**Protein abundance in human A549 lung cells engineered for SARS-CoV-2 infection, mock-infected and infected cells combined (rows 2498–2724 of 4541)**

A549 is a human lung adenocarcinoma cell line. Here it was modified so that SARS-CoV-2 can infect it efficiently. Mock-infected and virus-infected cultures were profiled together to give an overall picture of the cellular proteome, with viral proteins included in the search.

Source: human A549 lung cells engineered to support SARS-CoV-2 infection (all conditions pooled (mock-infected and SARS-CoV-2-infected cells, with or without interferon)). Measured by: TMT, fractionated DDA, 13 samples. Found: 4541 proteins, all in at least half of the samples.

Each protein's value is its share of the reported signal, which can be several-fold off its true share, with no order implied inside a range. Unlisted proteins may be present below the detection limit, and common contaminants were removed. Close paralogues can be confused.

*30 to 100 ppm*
ABCC2 (ATP-binding cassette sub-family C member 2); ABHD10 (Palmitoyl-protein thioesterase ABHD10, mitochondrial); AGFG2 (Arf-GAP domain and FG repeat-containing protein 2); ALDH4A1 (Delta-1-pyrroline-5-carboxylate dehydrogenase, mitochondrial); ALG2 (Alpha-1,3/1,6-mannosyltransferase ALG2); ANAPC7 (Anaphase-promoting complex subunit 7); ANKLE2 (Ankyrin repeat and LEM domain-containing protein 2); AP3M1 (AP-3 complex subunit mu-1); APIP (Methylthioribulose-1-phosphate dehydratase); APP (Amyloid-beta precursor protein); ARF4 (ADP-ribosylation factor 4); ARHGAP18 (Rho GTPase-activating protein 18); ARL2 (ADP-ribosylation factor-like protein 2); ARL6IP4 (ADP-ribosylation factor-like protein 6-interacting protein 4); ASAP1 (Arf-GAP with SH3 domain, ANK repeat and PH domain-containing protein 1); ASDURF (ASNSD1 upstream open reading frame protein); ATP6V1F (V-type proton ATPase subunit F); BCAM (Basal cell adhesion molecule); BCAR1 (Breast cancer anti-estrogen resistance protein 1); BICC1 (Protein bicaudal C homolog 1); BLOC1S1 (Biogenesis of lysosome-related organelles complex 1 subunit 1); CASP3 (Caspase-3); CASP8 (Caspase-8); CBR3 (Carbonyl reductase [NADPH] 3).
CCDC137 (Coiled-coil domain-containing protein 137); CCDC43 (Coiled-coil domain-containing protein 43); CCDC93 (Coiled-coil domain-containing protein 93); CCNB1 (G2/mitotic-specific cyclin-B1); CCS (Copper chaperone for superoxide dismutase); CDK13 (Cyclin-dependent kinase 13); CERS5/CERS6 (Ceramide synthase 5); CERT1 (Ceramide transfer protein); CFAP20 (Cilia- and flagella-associated protein 20); CHD1L (Chromodomain-helicase-DNA-binding protein 1-like); CHLSN (Protein cholesin); CHMP7 (Charged multivesicular body protein 7); CIAO2A (Cytosolic iron-sulfur assembly component 2A); CIP2A (Protein CIP2A); CLU (Clusterin); COG2 (Conserved oligomeric Golgi complex subunit 2); COIL (Coilin); COMMD5 (COMM domain-containing protein 5); COQ8B (Atypical kinase COQ8B, mitochondrial); COQ9 (Ubiquinone biosynthesis protein COQ9, mitochondrial); CRABP2 (Cellular retinoic acid-binding protein 2); CRAT (Carnitine O-acetyltransferase); CSNK1A1/CSNK1A1L (Casein kinase I isoform alpha); CSNK1D/CSNK1E (Casein kinase I isoform delta).
CSRP2 (Cysteine and glycine-rich protein 2); CTBP1 (C-terminal-binding protein 1); CTSL/CTSL3P (Procathepsin L); CUL2 (Cullin-2); CUL4A (Cullin-4A); CWC15 (Spliceosome-associated protein CWC15 homolog); DAG1 (Dystroglycan 1); DBT (Lipoamide acyltransferase component of branched-chain alpha-keto acid dehydrogenase complex, mitochondrial); DCPS (m7GpppX diphosphatase); DDB2 (DNA damage-binding protein 2); DDRGK1 (DDRGK domain-containing protein 1); DDX52 (Probable ATP-dependent RNA helicase DDX52); DHCR7 (7-dehydrocholesterol reductase); DNAJC11 (DnaJ homolog subfamily C member 11); DNMBP (Dynamin-binding protein); DNPEP (Aspartyl aminopeptidase); DNPH1 (5-hydroxymethyl-dUMP N-hydrolase); DOCK7 (Dedicator of cytokinesis protein 7); DUS3L (tRNA-dihydrouridine(47) synthase [NAD(P)(+)]-like); DYNLL2 (Dynein light chain 2, cytoplasmic); DYNLT1 (Dynein light chain Tctex-type 1); ECD (Protein ecdysoneless homolog); EIF1B (Eukaryotic translation initiation factor 1b); EIF2B2 (Translation initiation factor eIF2B subunit beta).
EPS15 (Epidermal growth factor receptor substrate 15); EPS15L1 (Epidermal growth factor receptor substrate 15-like 1); ERAP1 (Endoplasmic reticulum aminopeptidase 1); ERBIN (Erbin); ERGIC1 (Endoplasmic reticulum-Golgi intermediate compartment protein 1); ERLEC1 (Endoplasmic reticulum lectin 1); ERLIN1 (Erlin-1); EXOC1 (Exocyst complex component 1); FAM3C (Protein FAM3C); FBXO2 (F-box only protein 2); FKBP11 (Peptidyl-prolyl cis-trans isomerase FKBP11); FKBP9 (Peptidyl-prolyl cis-trans isomerase FKBP9); FN3KRP (Ketosamine-3-kinase); FTL (Ferritin light chain); GATD1 (Glutamine amidotransferase-like class 1 domain-containing protein 1); GCC2 (GRIP and coiled-coil domain-containing protein 2); GID8 (Glucose-induced degradation protein 8 homolog); GINS4 (DNA replication complex GINS protein SLD5); GLDC (Glycine dehydrogenase (decarboxylating), mitochondrial); GNAI1 (Guanine nucleotide-binding protein G(i) subunit alpha-1); GNAI2 (Guanine nucleotide-binding protein G(i) subunit alpha-2); GON7 (EKC/KEOPS complex subunit GON7); GORAB (RAB6-interacting golgin); GORASP2 (Golgi reassembly-stacking protein 2).
GPHN (Gephyrin); GPR108 (Protein GPR108); GPX2 (Glutathione peroxidase 2); GRAMD1A (Protein Aster-A); GSK3A (Glycogen synthase kinase-3 alpha); HMG20A (High mobility group protein 20A); HMOX1 (Heme oxygenase 1); HPCAL1/HPCA/NCALD (Hippocalcin-like protein 1); HRAS (GTPase HRas); HSPE1-MOB4 (10 kDa heat shock protein, mitochondrial); IQGAP3 (Ras GTPase-activating-like protein IQGAP3); IRF2BP1 (Interferon regulatory factor 2-binding protein 1); JMJD6 (Bifunctional arginine demethylase and lysyl-hydroxylase JMJD6); JUNB (Transcription factor JunB); LANCL1 (Glutathione S-transferase LANCL1); LARS2 (Leucine--tRNA ligase, mitochondrial); LIMCH1 (LIM and calponin homology domains 1); LPCAT1 (Lysophosphatidylcholine acyltransferase 1); LSM3 (U6 snRNA-associated Sm-like protein LSm3); LXN (Latexin); LYPLAL1 (Lysophospholipase-like protein 1); MEPCE (7SK snRNA methylphosphate capping enzyme); MGMT (Methylated-DNA--protein-cysteine methyltransferase); MMTAG2 (Multiple myeloma tumor-associated protein 2).
MRPL20 (Large ribosomal subunit protein bL20m); MRPL27 (Large ribosomal subunit protein bL27m); MRPL3 (Large ribosomal subunit protein uL3m); MRPL30 (Large ribosomal subunit protein uL30m); MRPL58 (Large ribosomal subunit protein mL62); MRPS10 (Small ribosomal subunit protein uS10m); MRPS14 (Small ribosomal subunit protein uS14m); MRPS17 (Small ribosomal subunit protein uS17m); MRPS28 (Small ribosomal subunit protein bS1m); MRPS30 (Large ribosomal subunit protein mL65); MRTFB (Myocardin-related transcription factor B); MTCH1 (Mitochondrial carrier homolog 1); MTPAP (Poly(A) RNA polymerase, mitochondrial); MYO5A (Unconventional myosin-Va); NAA35 (N-alpha-acetyltransferase 35, NatC auxiliary subunit); NDUFA13 (NADH dehydrogenase [ubiquinone] 1 alpha subcomplex subunit 13); NDUFAF2 (NADH dehydrogenase [ubiquinone] 1 alpha subcomplex assembly factor 2); NDUFB5 (NADH dehydrogenase [ubiquinone] 1 beta subcomplex subunit 5, mitochondrial); NDUFC2/NDUFC2-KCTD14 (NADH dehydrogenase [ubiquinone] 1 subunit C2); NDUFS4 (NADH dehydrogenase [ubiquinone] iron-sulfur protein 4, mitochondrial); NEK7 (Serine/threonine-protein kinase Nek7); NFU1 (NFU1 iron-sulfur cluster scaffold homolog, mitochondrial); NGDN (Neuroguidin); NMRAL1 (NmrA-like family domain-containing protein 1).
NOB1 (RNA-binding protein NOB1); NOL3 (Nucleolar protein 3); NR3C1 (Glucocorticoid receptor); NT5C (5'(3')-deoxyribonucleotidase, cytosolic type); NUDT9 (ADP-ribose pyrophosphatase, mitochondrial); OARD1 (ADP-ribose glycohydrolase OARD1); OCRL (Inositol polyphosphate 5-phosphatase OCRL); OSBPL9 (Oxysterol-binding protein-related protein 9); PGM2 (Phosphopentomutase); PIGS (GPI-anchor transamidase component PIGS); PKN2 (Serine/threonine-protein kinase N2); PLD3 (5'-3' exonuclease PLD3); PLIN2 (Perilipin-2); PML (Protein PML); POMP (Proteasome maturation protein); PPFIA1 (Liprin-alpha-1); PPP1R18 (Phostensin); PPP3R1 (Calcineurin subunit B type 1); PRKAB1 (5'-AMP-activated protein kinase subunit beta-1); PRMT3 (Protein arginine N-methyltransferase 3); PSMG1 (Proteasome assembly chaperone 1); PWP1 (Periodic tryptophan protein 1 homolog); RABEP1 (Rab GTPase-binding effector protein 1); RABEP2 (Rab GTPase-binding effector protein 2).
RAP2B/RAP2C/RAP2A (Ras-related protein Rap-2b); RBM15 (RNA-binding protein 15); RBX1 (E3 ubiquitin-protein ligase RBX1); RCL1 (RNA 3'-terminal phosphate cyclase-like protein); RCOR1 (REST corepressor 1); RING1 (E3 ubiquitin-protein ligase RING1); RNASEH2A (Ribonuclease H2 subunit A); RP2 (Protein XRP2); RPIA (Ribose-5-phosphate isomerase); RPL22L1 (Ribosomal protein eL22-like); RPP40 (Ribonuclease P protein subunit p40); RPRD2 (Regulation of nuclear pre-mRNA domain-containing protein 2); RPS29 (Small ribosomal subunit protein uS14); RSF1 (Remodeling and spacing factor 1); RTF2 (Replication termination factor 2); SCAMP2 (Secretory carrier-associated membrane protein 2); SCCPDH (Saccharopine dehydrogenase-like oxidoreductase); SEL1L (Protein sel-1 homolog 1); SFSWAP (Splicing factor, suppressor of white-apricot homolog); SHC1 (SHC-transforming protein 1); SLC27A4 (Long-chain fatty acid transport protein 4); SLC35A4 (SLC35A4 upstream open reading frame protein); SLFN5 (Schlafen family member 5); SLX9 (Ribosome biogenesis protein SLX9 homolog).
SMARCA2 (SWI/SNF-related matrix-associated actin-dependent regulator of chromatin subfamily A member 2); SNAP23 (Synaptosomal-associated protein 23); SNX27 (Sorting nexin-27); SP100 (Nuclear autoantigen Sp-100); SPCS3 (Signal peptidase complex subunit 3); STK10 (Serine/threonine-protein kinase 10); SUGP2 (SURP and G-patch domain-containing protein 2); SUPV3L1 (ATP-dependent RNA helicase SUPV3L1, mitochondrial); TATDN1 (Deoxyribonuclease TATDN1); TBC1D9B (TBC1 domain family member 9B); THOC1 (THO complex subunit 1); THYN1 (Thymocyte nuclear protein 1); TMA16 (Translation machinery-associated protein 16); TOE1 (Target of EGR1 protein 1); TOMM6 (Mitochondrial import receptor subunit TOM6 homolog); TPP2 (Tripeptidyl-peptidase 2); TRIM21 (E3 ubiquitin-protein ligase TRIM21); TRIM32 (E3 ubiquitin-protein ligase TRIM32); TRIM56 (E3 ubiquitin-protein ligase TRIM56); TRIP13 (Pachytene checkpoint protein 2 homolog); TSC22D1 (TSC22 domain family protein 1); TSN (Translin); UBE2S (Ubiquitin-conjugating enzyme E2 S); UCHL3 (Ubiquitin carboxyl-terminal hydrolase isozyme L3).
UPP1 (Uridine phosphorylase 1); UQCR10 (Cytochrome b-c1 complex subunit 9); UQCRQ (Cytochrome b-c1 complex subunit 8); UROD (Uroporphyrinogen decarboxylase); UTP18 (U3 small nucleolar RNA-associated protein 18 homolog); VPS26A (Vacuolar protein sorting-associated protein 26A); WASHC5 (WASH complex subunit 5); WDR18 (WD repeat-containing protein 18); WIZ (Protein Wiz); YBEY (Endoribonuclease YbeY); ZFPL1 (Zinc finger protein-like 1).